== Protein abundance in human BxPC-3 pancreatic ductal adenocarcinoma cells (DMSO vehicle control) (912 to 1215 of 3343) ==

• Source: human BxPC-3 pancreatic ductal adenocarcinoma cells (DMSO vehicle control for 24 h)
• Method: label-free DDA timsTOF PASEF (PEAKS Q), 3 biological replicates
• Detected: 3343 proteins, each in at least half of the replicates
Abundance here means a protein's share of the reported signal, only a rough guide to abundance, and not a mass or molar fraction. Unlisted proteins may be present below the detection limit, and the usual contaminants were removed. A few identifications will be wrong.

rank,gene,amount (%),found in
912,AQR,0.019,3/3
913,ERAP2,0.019,3/3
914,NT5E,0.019,3/3
915,TXNDC5,0.019,3/3
916,CDH1,0.019,3/3
917,H2BC21,0.019,3/3
918,MGST1,0.019,3/3
919,OCIAD1,0.019,3/3
920,ARHGEF7,0.019,3/3
921,PPA2,0.019,3/3
922,TXNDC12,0.019,3/3
923,PCYOX1,0.019,3/3
924,ARF6,0.019,3/3
925,CERS2,0.019,3/3
926,PCNA,0.019,3/3
927,CDC5L,0.019,3/3
928,YWHAQ,0.019,3/3
929,GSTM3,0.019,3/3
930,XPO5,0.019,3/3
931,ARF5,0.019,3/3
932,ITPR3,0.019,3/3
933,CD2AP,0.019,3/3
934,AP1G1,0.019,3/3
935,PRKAG1,0.019,3/3
936,AIFM1,0.019,3/3
937,BAG6,0.019,3/3
938,TOMM40,0.019,3/3
939,NIPBL,0.018,3/3
940,BAZ1B,0.018,3/3
941,TSN,0.018,3/3
942,PSMG1,0.018,3/3
943,AHSA1,0.018,3/3
944,ITGA3,0.018,3/3
945,CARS1,0.018,3/3
946,NFKB1,0.018,3/3
947,EIF3J,0.018,3/3
948,GNAS,0.018,3/3
949,HNRNPH1,0.018,3/3
950,U2SURP,0.018,3/3
951,IDI1,0.018,3/3
952,DAP3,0.018,3/3
953,DLST,0.018,3/3
954,TUBA1C,0.018,3/3
955,RFC3,0.018,3/3
956,CNDP2,0.018,3/3
957,GLG1,0.018,3/3
958,PDHA1,0.018,3/3
959,AKT1,0.018,3/3
960,S100A14,0.018,3/3
961,COPE,0.018,3/3
962,OPA1,0.018,3/3
963,EEF1E1,0.018,3/3
964,SIGMAR1,0.018,3/3
965,DGKA,0.018,3/3
966,NPLOC4,0.018,3/3
967,CUL2,0.018,3/3
968,RAB10,0.018,3/3
969,HERC4,0.018,3/3
970,MRTFB,0.018,2/3
971,YARS2,0.018,3/3
972,SCO1,0.018,3/3
973,RPS23,0.018,3/3
974,TACSTD2,0.018,3/3
975,PEBP1,0.018,3/3
976,CTBP2,0.017,3/3
977,NCAPG,0.017,3/3
978,UAP1,0.017,3/3
979,USP14,0.017,3/3
980,DNAJB11,0.017,3/3
981,BRD4,0.017,3/3
982,TPD52L2,0.017,3/3
983,CASP1,0.017,3/3
984,AP1M1,0.017,3/3
985,EMC1,0.017,3/3
986,IDH3G,0.017,3/3
987,GBP6,0.017,3/3
988,PDCD6,0.017,3/3
989,MLEC,0.017,3/3
990,NOSIP,0.017,3/3
991,PC,0.017,3/3
992,ATP1B3,0.017,3/3
993,PTRH2,0.017,3/3
994,BLVRB,0.017,3/3
995,CMBL,0.017,3/3
996,NUP133,0.017,3/3
997,SCRN1,0.017,3/3
998,TOP2A,0.017,3/3
999,VARS1,0.017,3/3
1000,SUPT5H,0.017,3/3
1001,ENAH,0.017,3/3
1002,BZW2,0.017,3/3
1003,CSDE1,0.017,3/3
1004,SNRPB,0.017,3/3
1005,BROX,0.016,3/3
1006,SERPINB1,0.016,3/3
1007,S100A13,0.016,3/3
1008,CD59,0.016,3/3
1009,ARHGEF1,0.016,3/3
1010,CCAR1,0.016,3/3
1011,PSMB8,0.016,3/3
1012,GPS1,0.016,3/3
1013,KEAP1,0.016,3/3
1014,SSR4,0.016,3/3
1015,EXOC4,0.016,3/3
1016,TMOD3,0.016,3/3
1017,CYCS,0.016,3/3
1018,SYK,0.016,3/3
1019,CDC42BPB,0.016,3/3
1020,SMARCA4,0.016,3/3
1021,UBE4A,0.016,2/3
1022,RAP1GDS1,0.016,3/3
1023,RPS28,0.016,3/3
1024,PTGFRN,0.016,3/3
1025,EDF1,0.016,3/3
1026,ACADVL,0.016,3/3
1027,SLC44A1,0.016,3/3
1028,SEC23IP,0.016,3/3
1029,DIS3,0.016,3/3
1030,MCM3,0.016,3/3
1031,CAPNS1,0.016,3/3
1032,PDS5B,0.016,3/3
1033,CSNK2A2,0.016,3/3
1034,ACAA1,0.016,3/3
1035,FERMT1,0.016,3/3
1036,BAIAP2L1,0.016,3/3
1037,MRPL4,0.016,3/3
1038,TMED7,0.016,3/3
1039,SAP18,0.016,3/3
1040,VPS4A,0.015,3/3
1041,ANLN,0.015,3/3
1042,ADPGK,0.015,3/3
1043,PRKRA,0.015,3/3
1044,EEA1,0.015,3/3
1045,PRDX4,0.015,3/3
1046,PHF6,0.015,3/3
1047,EIF2S2,0.015,3/3
1048,TBL1XR1,0.015,3/3
1049,MRPL44,0.015,3/3
1050,PDXDC1,0.015,3/3
1051,HNRNPK,0.015,3/3
1052,PPP1CA,0.015,3/3
1053,ISG15,0.015,3/3
1054,TRIR,0.015,3/3
1055,CRYZ,0.015,3/3
1056,GNPDA1,0.015,3/3
1057,DBT,0.015,3/3
1058,IDH2,0.015,3/3
1059,RBM8A,0.015,3/3
1060,PSMD4,0.015,3/3
1061,RPS24,0.015,3/3
1062,STAT1,0.015,3/3
1063,ASPH,0.015,3/3
1064,TRIP10,0.015,3/3
1065,CPT2,0.015,3/3
1066,RALY,0.015,3/3
1067,EIF3G,0.015,3/3
1068,UBTF,0.015,3/3
1069,ADAM10,0.015,3/3
1070,RBM3,0.015,3/3
1071,ALDH9A1,0.015,3/3
1072,RRP12,0.015,3/3
1073,GDI1,0.015,3/3
1074,RAC1,0.015,3/3
1075,PMPCB,0.015,3/3
1076,IDE,0.015,3/3
1077,CDV3,0.015,3/3
1078,KHSRP,0.015,3/3
1079,PBDC1,0.015,3/3
1080,RAB11B,0.015,3/3
1081,PYCARD,0.015,3/3
1082,CBR1,0.015,3/3
1083,SSRP1,0.015,3/3
1084,EML4,0.015,3/3
1085,ETFB,0.015,3/3
1086,ABCF2,0.015,3/3
1087,SGTA,0.014,3/3
1088,GALNT2,0.014,3/3
1089,TBL2,0.014,3/3
1090,MET,0.014,3/3
1091,SURF4,0.014,3/3
1092,HAT1,0.014,3/3
1093,VRK1,0.014,3/3
1094,ATP5MF,0.014,3/3
1095,SUN2,0.014,3/3
1096,RPL35A,0.014,3/3
1097,U2AF2,0.014,3/3
1098,PPM1G,0.014,3/3
1099,NAA15,0.014,3/3
1100,MMS19,0.014,3/3
1101,ZNF326,0.014,3/3
1102,SEC61B,0.014,3/3
1103,APLP2,0.014,3/3
1104,TEX10,0.014,3/3
1105,TKFC,0.014,3/3
1106,GRPEL1,0.014,3/3
1107,ABRACL,0.014,3/3
1108,CZIB,0.014,3/3
1109,EDC4,0.014,3/3
1110,CIAPIN1,0.014,3/3
1111,ATP6V1G1,0.014,3/3
1112,BUB3,0.014,3/3
1113,LDLR,0.014,3/3
1114,NIP7,0.014,3/3
1115,BLMH,0.014,3/3
1116,DNAJC3,0.014,3/3
1117,VDAC3,0.014,3/3
1118,AP2A2,0.014,3/3
1119,ATP2B1,0.014,3/3
1120,OSBPL9,0.014,3/3
1121,MAP2K3,0.014,3/3
1122,VPS26A,0.014,3/3
1123,MYO18A,0.014,3/3
1124,YTHDF2,0.014,3/3
1125,NUP98,0.014,3/3
1126,CYP2S1,0.014,3/3
1127,MAP2K2,0.014,3/3
1128,CPSF6,0.014,3/3
1129,SWAP70,0.014,3/3
1130,PDCD4,0.014,3/3
1131,MSMO1,0.014,3/3
1132,ARL1,0.014,3/3
1133,SMARCC2,0.013,3/3
1134,CRYBG1,0.013,3/3
1135,TMPO,0.013,3/3
1136,HDAC1,0.013,3/3
1137,ETF1,0.013,3/3
1138,SAE1,0.013,3/3
1139,EMG1,0.013,3/3
1140,ANP32E,0.013,3/3
1141,SART1,0.013,3/3
1142,PRPS1,0.013,3/3
1143,YKT6,0.013,3/3
1144,USP9X,0.013,3/3
1145,USP15,0.013,3/3
1146,ZFR,0.013,3/3
1147,RICTOR,0.013,3/3
1148,AK4,0.013,3/3
1149,MT-CO2,0.013,3/3
1150,NAP1L4,0.013,3/3
1151,EIF1AX,0.013,3/3
1152,UROD,0.013,3/3
1153,TUBA4A,0.013,3/3
1154,ZC3H15,0.013,3/3
1155,TCEA1,0.013,3/3
1156,COPG2,0.013,3/3
1157,TRMT1,0.013,3/3
1158,RPS25,0.013,3/3
1159,RNPS1,0.013,3/3
1160,EIF2A,0.013,3/3
1161,NDUFV1,0.013,3/3
1162,MSH2,0.013,3/3
1163,LRRFIP1,0.013,3/3
1164,CRKL,0.013,3/3
1165,SRSF10,0.013,3/3
1166,NUDT21,0.013,3/3
1167,CSTB,0.013,3/3
1168,SPATS2L,0.013,3/3
1169,ALDH3A2,0.013,3/3
1170,GANAB,0.013,3/3
1171,LYPLA1,0.013,3/3
1172,ZMPSTE24,0.013,3/3
1173,COPS2,0.013,3/3
1174,ANK3,0.013,3/3
1175,TWF2,0.013,3/3
1176,MICALL1,0.013,3/3
1177,AP2A1,0.013,3/3
1178,NRBP1,0.013,3/3
1179,CHERP,0.013,3/3
1180,AKR7A2,0.013,3/3
1181,DNPEP,0.013,3/3
1182,DIP2B,0.013,3/3
1183,DNMT1,0.013,3/3
1184,GALNT1,0.013,3/3
1185,UQCRFS1,0.013,3/3
1186,PRXL2A,0.012,3/3
1187,AKR1C2,0.012,3/3
1188,BANF1,0.012,3/3
1189,PRPF4,0.012,3/3
1190,HEXA,0.012,3/3
1191,LMNA,0.012,3/3
1192,CSTF1,0.012,3/3
1193,INTS3,0.012,3/3
1194,ZC3HC1,0.012,3/3
1195,SARNP,0.012,3/3
1196,APRT,0.012,3/3
1197,PNPO,0.012,3/3
1198,SNX6,0.012,3/3
1199,PRPF6,0.012,3/3
1200,NT5DC1,0.012,3/3
1201,IL18,0.012,3/3
1202,PLXNA1,0.012,3/3
1203,TUBG1,0.012,3/3
1204,LAMP2,0.012,3/3
1205,USP10,0.012,3/3
1206,MIA3,0.012,3/3
1207,DNAJC13,0.012,3/3
1208,TFG,0.012,3/3
1209,DAZAP1,0.012,3/3
1210,KDELR1,0.012,3/3
1211,HGS,0.012,3/3
1212,SCD,0.012,3/3
1213,ARHGEF16,0.012,3/3
1214,ALDH1B1,0.012,3/3
1215,NDUFA8,0.012,3/3